mrpl44 (Large ribosomal subunit protein mL44), Danio rerio [F1RB48]

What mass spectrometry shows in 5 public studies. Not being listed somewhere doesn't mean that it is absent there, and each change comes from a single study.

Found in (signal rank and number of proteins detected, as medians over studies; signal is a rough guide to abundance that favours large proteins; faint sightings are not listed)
- PAC2 cells — no. 2000 of 6400 (1 study)
- embryo — no. 1700 of 3800 (1 study)
- endothelial cells — no. 1400 of 2000 (1 study)
- larval trunk — no. 2500 of 5700 (1 study)
- ventricle — no. 2800 of 5000 (1 study)
- atrium — no. 3300 of 5300 (1 study)

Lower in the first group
- day 28 (late stationary phase) vs day 4 (early exponential phase) — zebrafish PAC2 embryonic cell line cultured cells — 1.7x (n=3)
- day 18 (early stationary phase) vs day 7 (mid-exponential phase) — zebrafish PAC2 embryonic cell line cultured cells — 1.8x (n=3)